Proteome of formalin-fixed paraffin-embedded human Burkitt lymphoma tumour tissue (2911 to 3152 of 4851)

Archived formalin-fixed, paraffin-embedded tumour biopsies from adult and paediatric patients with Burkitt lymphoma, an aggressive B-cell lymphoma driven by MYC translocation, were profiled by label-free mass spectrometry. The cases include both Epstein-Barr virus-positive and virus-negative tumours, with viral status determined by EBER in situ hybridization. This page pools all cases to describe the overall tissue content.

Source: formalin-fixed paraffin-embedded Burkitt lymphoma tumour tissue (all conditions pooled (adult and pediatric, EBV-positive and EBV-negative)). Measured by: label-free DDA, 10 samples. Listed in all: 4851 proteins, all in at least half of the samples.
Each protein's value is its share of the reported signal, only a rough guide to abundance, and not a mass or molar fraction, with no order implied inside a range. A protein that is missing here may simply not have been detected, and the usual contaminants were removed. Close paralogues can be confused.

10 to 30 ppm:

| Symbol | Accession | Name |
| --- | --- | --- |
| ABCF3 | Q9NUQ8 | ATP-binding cassette sub-family F member 3 |
| ABRACL | Q9P1F3 | Costars family protein ABRACL |
| ACAP1 | Q15027 | Arf-GAP with coiled-coil, ANK repeat and PH domain-containing protein 1 |
| ADA | P00813 | Adenosine deaminase |
| ADGRE5 | P48960 | Adhesion G protein-coupled receptor E5 |
| AGRN | O00468 | Agrin |
| AIF1 | P55008 | Allograft inflammatory factor 1 |
| ALOX5 | P09917 | Polyunsaturated fatty acid 5-lipoxygenase |
| AMPD3 | Q01432 | AMP deaminase 3 |
| ANKLE2 | Q86XL3 | Ankyrin repeat and LEM domain-containing protein 2 |
| ARHGAP15 | Q53QZ3 | Rho GTPase-activating protein 15 |
| ARL1 | P40616 | ADP-ribosylation factor-like protein 1 |
| ARMC8 | Q8IUR7 | Armadillo repeat-containing protein 8 |
| ATG3 | Q9NT62 | Ubiquitin-like-conjugating enzyme ATG3 |
| ATG4B | Q9Y4P1 | Cysteine protease ATG4B |
| ATP6V1D | Q9Y5K8 | V-type proton ATPase subunit D |
| AZGP1 | P25311 | Zinc-alpha-2-glycoprotein |
| AZU1 | P20160 | Azurocidin |
| BACC1 | Q8IXM2 | BPTF-associated chromatin complex component 1 |
| BDH1 | Q02338 | D-beta-hydroxybutyrate dehydrogenase, mitochondrial |
| BECN1 | Q14457 | Beclin-1 |
| BIN1 | O00499 | Myc box-dependent-interacting protein 1 |
| BLK | P51451 | Tyrosine-protein kinase Blk |
| BPIFB1 | Q8TDL5 | BPI fold-containing family B member 1 |
| C11orf68 | Q9H3H3 | UPF0696 protein C11orf68 |
| CCDC12 | Q8WUD4 | Coiled-coil domain-containing protein 12 |
| CCDC25 | Q86WR0 | Coiled-coil domain-containing protein 25 |
| CCDC47 | Q96A33 | PAT complex subunit CCDC47 |
| CCDC6 | Q16204 | Coiled-coil domain-containing protein 6 |
| CCNH | P51946 | Cyclin-H |
| CD14 | P08571 | Monocyte differentiation antigen CD14 |
| CD40 | P25942 | Tumor necrosis factor receptor superfamily member 5 |
| CD82 | P27701 | CD82 antigen |
| CDC123 | O75794 | Translation initiation factor eIF2 assembly protein |
| CDCA2 | Q69YH5 | Cell division cycle-associated protein 2 |
| CENPM | Q9NSP4 | Centromere protein M |
| CEP97 | Q8IW35 | Centrosomal protein of 97 kDa |
| CHAF1A | Q13111 | Chromatin assembly factor 1 subunit A |
| CHTF18 | Q8WVB6 | Chromosome transmission fidelity protein 18 homolog |
| CIP2A | Q8TCG1 | Protein CIP2A |
| CMAS | Q8NFW8 | N-acylneuraminate cytidylyltransferase |
| CMSS1 | Q9BQ75 | Protein CMSS1 |
| CNRIP1 | Q96F85 | CB1 cannabinoid receptor-interacting protein 1 |
| COIL | P38432 | Coilin |
| COL4A3 | Q01955 | Collagen alpha-3(IV) chain |
| COPS7B | Q9H9Q2 | COP9 signalosome complex subunit 7b |
| COPS8 | Q99627 | COP9 signalosome complex subunit 8 |
| COPZ1 | P61923 | Coatomer subunit zeta-1 |
| COX7A2L | O14548 | Cytochrome c oxidase subunit 7A2-like, mitochondrial |
| CRYBG1 | Q9Y4K1 | Beta/gamma crystallin domain-containing protein 1 |
| CSPG4 | Q6UVK1 | Chondroitin sulfate proteoglycan 4 |
| CWC22 | Q9HCG8 | Pre-mRNA-splicing factor CWC22 homolog |
| CXorf38 | Q8TB03 | Uncharacterized protein CXorf38 |
| DBR1 | Q9UK59 | Lariat debranching enzyme |
| DBT | P11182 | Lipoamide acyltransferase component of branched-chain alpha-keto acid dehydrogenase complex, mitochondrial |
| DCTN3 | O75935 | Dynactin subunit 3 |
| DDB2 | Q92466 | DNA damage-binding protein 2 |
| DDX20 | Q9UHI6 | Probable ATP-dependent RNA helicase DDX20 |
| DDX3Y | O15523 | ATP-dependent RNA helicase DDX3Y |
| DIS3L2 | Q8IYB7 | DIS3-like exonuclease 2 |
| DNAJC10 | Q8IXB1 | DnaJ homolog subfamily C member 10 |
| DPP7 | Q9UHL4 | Dipeptidyl peptidase 2 |
| DR1 | Q01658 | Protein Dr1 |
| DUSP23 | Q9BVJ7 | Dual specificity protein phosphatase 23 |
| DYNC1LI2 | O43237 | Cytoplasmic dynein 1 light intermediate chain 2 |
| DYRK1A | Q13627 | Dual specificity tyrosine-phosphorylation-regulated kinase 1A |
| EIF1AY | O14602 | Eukaryotic translation initiation factor 1A, Y-chromosomal |
| EIF2B3 | Q9NR50 | Translation initiation factor eIF2B subunit gamma |
| ENDOD1 | O94919 | Endonuclease domain-containing 1 protein |
| ENGASE | Q8NFI3 | Cytosolic endo-beta-N-acetylglucosaminidase |
| EXOSC8 | Q96B26 | Exosome complex component RRP43 |
| FAM3C | Q92520 | Protein FAM3C |
| FANCD2 | Q9BXW9 | Fanconi anemia group D2 protein |
| FASTKD5 | Q7L8L6 | FAST kinase domain-containing protein 5, mitochondrial |
| FBLN5 | Q9UBX5 | Fibulin-5 |
| FCGRT | P55899 | IgG receptor FcRn large subunit p51 |
| FCHSD2 | O94868 | F-BAR and double SH3 domains protein 2 |
| FDFT1 | P37268 | Squalene synthase |
| FDXR | P22570 | NADPH:adrenodoxin oxidoreductase, mitochondrial |
| FRYL | O94915 | Protein furry homolog-like |
| FTO | Q9C0B1 | Alpha-ketoglutarate-dependent dioxygenase FTO |
| GCLC | P48506 | Glutamate--cysteine ligase catalytic subunit |
| GINS3 | Q9BRX5 | DNA replication complex GINS protein PSF3 |
| GINS4 | Q9BRT9 | DNA replication complex GINS protein SLD5 |
| GORASP2 | Q9H8Y8 | Golgi reassembly-stacking protein 2 |
| GPATCH8 | Q9UKJ3 | G patch domain-containing protein 8 |
| GRAP | Q13588 | GRB2-related adapter protein |
| GZMA | P12544 | Granzyme A |
| HABP2 | Q14520 | Factor VII-activating protease |
| HBS1L | Q9Y450 | HBS1-like protein |
| HDAC2 | Q92769 | Histone deacetylase 2 |
| HDHD3 | Q9BSH5 | Haloacid dehalogenase-like hydrolase domain-containing protein 3 |
| HGS | O14964 | Hepatocyte growth factor-regulated tyrosine kinase substrate |
| HIBCH | Q6NVY1 | 3-hydroxyisobutyryl-CoA hydrolase, mitochondrial |
| HIRIP3 | Q9BW71 | HIRA-interacting protein 3 |
| HLA-DQA1 | P01909 | HLA class II histocompatibility antigen, DQ alpha 1 chain |
| HSDL2 | Q6YN16 | Hydroxysteroid dehydrogenase-like protein 2 |
| IGHD | P01880 | Immunoglobulin heavy constant delta |
| IREB2 | P48200 | Iron-responsive element-binding protein 2 |
| IRF2BP1 | Q8IU81 | Interferon regulatory factor 2-binding protein 1 |
| ITPA | Q9BY32 | Inosine triphosphate pyrophosphatase |
| KDM3B | Q7LBC6 | Lysine-specific demethylase 3B |
| LCLAT1 | Q6UWP7 | Lysocardiolipin acyltransferase 1 |
| LEF1 | Q9UJU2 | Lymphoid enhancer-binding factor 1 |
| LIMD2 | Q9BT23 | LIM domain-containing protein 2 |
| LIPA | P38571 | Lysosomal acid lipase/cholesteryl ester hydrolase |
| LMOD1 | P29536 | Leiomodin-1 |
| LRWD1 | Q9UFC0 | Leucine-rich repeat and WD repeat-containing protein 1 |
| MAFG | O15525 | Transcription factor MafG |
| MAP2K3 | P46734 | Dual specificity mitogen-activated protein kinase kinase 3 |
| MAP4K1 | Q92918 | Mitogen-activated protein kinase kinase kinase kinase 1 |
| MAPK14 | Q16539 | Mitogen-activated protein kinase 14 |
| MAPRE2 | Q15555 | Microtubule-associated protein RP/EB family member 2 |
| MCAT | Q8IVS2 | Malonyl-CoA-acyl carrier protein transacylase, mitochondrial |
| MCL1 | Q07820 | Induced myeloid leukemia cell differentiation protein Mcl-1 |
| MCRIP1 | C9JLW8 | Mapk-regulated corepressor-interacting protein 1 |
| MGAT2 | Q10469 | Alpha-1,6-mannosyl-glycoprotein 2-beta-N-acetylglucosaminyltransferase |
| MIX23 | Q4VC31 | Protein MIX23 |
| MME | P08473 | Neprilysin |
| MORC3 | Q14149 | MORC family CW-type zinc finger protein 3 |
| MPHOSPH10 | O00566 | U3 small nucleolar ribonucleoprotein protein MPP10 |
| MRI1 | Q9BV20 | Methylthioribose-1-phosphate isomerase |
| MRPL4 | Q9BYD3 | Large ribosomal subunit protein uL4m |
| MRPL50 | Q8N5N7 | Large ribosomal subunit protein mL50 |
| MRRF | Q96E11 | Ribosome-recycling factor, mitochondrial |
| MTOR | P42345 | Serine/threonine-protein kinase mTOR |
| MXRA5 | Q9NR99 | Matrix-remodeling-associated protein 5 |
| NAPRT | Q6XQN6 | Nicotinate phosphoribosyltransferase |
| NBAS | A2RRP1 | NBAS subunit of NRZ tethering complex |
| NDC80 | O14777 | Kinetochore protein NDC80 homolog |
| NDRG3 | Q9UGV2 | Protein NDRG3 |
| NEK7 | Q8TDX7 | Serine/threonine-protein kinase Nek7 |
| NIBAN2 | Q96TA1 | Protein Niban 2 |
| NIPSNAP2 | O75323 | Protein NipSnap homolog 2 |
| NOL12 | Q9UGY1 | Nucleolar protein 12 |
| NOM1 | Q5C9Z4 | Nucleolar MIF4G domain-containing protein 1 |
| NPTN | Q9Y639 | Neuroplastin |
| NRF1 | Q16656 | Nuclear respiratory factor 1 |
| NUDT16 | Q96DE0 | U8 snoRNA-decapping enzyme |
| NUP37 | Q8NFH4 | Nucleoporin Nup37 |
| OARD1 | Q9Y530 | ADP-ribose glycohydrolase OARD1 |
| ORC1 | Q13415 | Origin recognition complex subunit 1 |
| ORC5 | O43913 | Origin recognition complex subunit 5 |
| OSBPL8 | Q9BZF1 | Oxysterol-binding protein-related protein 8 |
| OSGEP | Q9NPF4 | tRNA N6-adenosine threonylcarbamoyltransferase |
| OTUD6B | Q8N6M0 | Deubiquitinase OTUD6B |
| OXA1L | Q15070 | Mitochondrial inner membrane protein OXA1L |
| PALD1 | Q9ULE6 | Paladin |
| PARVA | Q9NVD7 | Alpha-parvin |
| PAX5 | Q02548 | Paired box protein Pax-5 |
| PDXP | Q96GD0 | Chronophin |
| PF4 | P02776 | Platelet factor 4 |
| PFDN1 | O60925 | Prefoldin subunit 1 |
| PGP | A6NDG6 | Glycerol-3-phosphate phosphatase |
| PI4KA | P42356 | Phosphatidylinositol 4-kinase alpha |
| PIK3AP1 | Q6ZUJ8 | Phosphoinositide 3-kinase adapter protein 1 |
| PLIN1 | O60240 | Perilipin-1 |
| PLK1 | P53350 | Serine/threonine-protein kinase PLK1 |
| PLVAP | Q9BX97 | Plasmalemma vesicle-associated protein |
| PNPLA6 | Q8IY17 | Patatin-like phospholipase domain-containing protein 6 |
| PNPO | Q9NVS9 | Pyridoxine-5'-phosphate oxidase |
| POGZ | Q7Z3K3 | Pogo transposable element with ZNF domain |
| POLR2H | P52434 | DNA-directed RNA polymerases I, II, and III subunit RPABC3 |
| PPA2 | Q9H2U2 | Inorganic pyrophosphatase 2, mitochondrial |
| PPBP | P02775 | Platelet basic protein |
| PPP6C | O00743 | Serine/threonine-protein phosphatase 6 catalytic subunit |
| PRKD2 | Q9BZL6 | Serine/threonine-protein kinase D2 |
| PRPS2 | P11908 | Ribose-phosphate pyrophosphokinase 2 |
| PSMB5 | P28074 | Proteasome subunit beta type-5 |
| PSME3IP1 | Q9GZU8 | PSME3-interacting protein |
| PTBP3 | O95758 | Polypyrimidine tract-binding protein 3 |
| PTRHD1 | Q6GMV3 | Putative peptidyl-tRNA hydrolase PTRHD1 |
| PYGB | P11216 | Glycogen phosphorylase, brain form |
| QDPR | P09417 | Dihydropteridine reductase |
| QNG1 | Q5T6V5 | Queuosine 5'-phosphate N-glycosylase/hydrolase |
| RAB3GAP1 | Q15042 | Rab3 GTPase-activating protein catalytic subunit |
| RAC1 | P63000 | Ras-related C3 botulinum toxin substrate 1 |
| RALGPS2 | Q86X27 | Ras-specific guanine nucleotide-releasing factor RalGPS2 |
| RAP2B | P61225 | Ras-related protein Rap-2b |
| RCN3 | Q96D15 | Reticulocalbin-3 |
| RHEB | Q15382 | GTP-binding protein Rheb |
| RIPOR2 | Q9Y4F9 | Rho family-interacting cell polarization regulator 2 |
| RNASET2 | O00584 | Ribonuclease T2 |
| RPL22L1 | Q6P5R6 | Ribosomal protein eL22-like |
| RPRD1A | Q96P16 | Regulation of nuclear pre-mRNA domain-containing protein 1A |
| RPS4Y1 | P22090 | Small ribosomal subunit protein eS4, Y isoform 1 |
| RRP15 | Q9Y3B9 | RRP15-like protein |
| SAA4 | P35542 | Serum amyloid A-4 protein |
| SASH3 | O75995 | SAM and SH3 domain-containing protein 3 |
| SCAMP3 | O14828 | Secretory carrier-associated membrane protein 3 |
| SDAD1 | Q9NVU7 | Protein SDA1 homolog |
| SEC24A | O95486 | Protein transport protein Sec24A |
| SEH1L | Q96EE3 | Nucleoporin SEH1 |
| SIPA1 | Q96FS4 | Signal-induced proliferation-associated protein 1 |
| SKA3 | Q8IX90 | Spindle and kinetochore-associated protein 3 |
| SLC4A1AP | Q9BWU0 | Kanadaptin |
| SMAD2 | Q15796 | Mothers against decapentaplegic homolog 2 |
| SMG6 | Q86US8 | Telomerase-binding protein EST1A |
| SMN1 | Q16637 | Survival motor neuron protein |
| SNX27 | Q96L92 | Sorting nexin-27 |
| SPAST | Q9UBP0 | Spastin |
| SPTBN2 | O15020 | Spectrin beta chain, non-erythrocytic 2 |
| STAMBP | O95630 | STAM-binding protein |
| STAT2 | P52630 | Signal transducer and activator of transcription 2 |
| STAT6 | P42226 | Signal transducer and activator of transcription 6 |
| SYAP1 | Q96A49 | Synapse-associated protein 1 |
| SYNJ2BP | P57105 | Synaptojanin-2-binding protein |
| TACC1 | O75410 | Transforming acidic coiled-coil-containing protein 1 |
| TBCD | Q9BTW9 | Tubulin-specific chaperone D |
| TDP2 | O95551 | Tyrosyl-DNA phosphodiesterase 2 |
| THUMPD1 | Q9NXG2 | THUMP domain-containing protein 1 |
| TMEM205 | Q6UW68 | Transmembrane protein 205 |
| TMEM214 | Q6NUQ4 | Transmembrane protein 214 |
| TMT1A | Q9H8H3 | Thiol S-methyltransferase TMT1A |
| TNPO2 | O14787 | Transportin-2 |
| TNPO3 | Q9Y5L0 | Transportin-3 |
| TRAPPC8 | Q9Y2L5 | Trafficking protein particle complex subunit 8 |
| TRMT1 | Q9NXH9 | tRNA (guanine(26)-N(2))-dimethyltransferase |
| TRMT1L | Q7Z2T5 | tRNA (guanine(27)-N(2))-dimethyltransferase |
| TRMT6 | Q9UJA5 | tRNA (adenine(58)-N(1))-methyltransferase non-catalytic subunit TRM6 |
| TUBB6 | Q9BUF5 | Tubulin beta-6 chain |
| TWF1 | Q12792 | Twinfilin-1 |
| TXLNG | Q9NUQ3 | Gamma-taxilin |
| TXNDC12 | O95881 | Thioredoxin domain-containing protein 12 |
| UBE2A | P49459 | Ubiquitin-conjugating enzyme E2 A |
| UBE2C | O00762 | Ubiquitin-conjugating enzyme E2 C |
| UBE2L6 | O14933 | Ubiquitin/ISG15-conjugating enzyme E2 L6 |
| UBE2T | Q9NPD8 | Ubiquitin-conjugating enzyme E2 T |
| UBE4A | Q14139 | Ubiquitin conjugation factor E4 A |
| UBQLN4 | Q9NRR5 | Ubiquilin-4 |
| USP36 | Q9P275 | Ubiquitin carboxyl-terminal hydrolase 36 |
| UTP15 | Q8TED0 | U3 small nucleolar RNA-associated protein 15 homolog |
| VPS11 | Q9H270 | Vacuolar protein sorting-associated protein 11 homolog |
| VPS13A | Q96RL7 | Intermembrane lipid transfer protein VPS13A |
| VWA8 | A3KMH1 | von Willebrand factor A domain-containing protein 8 |
| WAPL | Q7Z5K2 | Wings apart-like protein homolog |
| WASHC4 | Q2M389 | WASH complex subunit 4 |
| ZC3H18 | Q86VM9 | Zinc finger CCCH domain-containing protein 18 |
| ZC3H7B | Q9UGR2 | Zinc finger CCCH domain-containing protein 7B |
| ZMPSTE24 | O75844 | CAAX prenyl protease 1 homolog |
| ZNF318 | Q5VUA4 | Zinc finger protein 318 |
| ZNF622 | Q969S3 | Cytoplasmic 60S subunit biogenesis factor ZNF622 |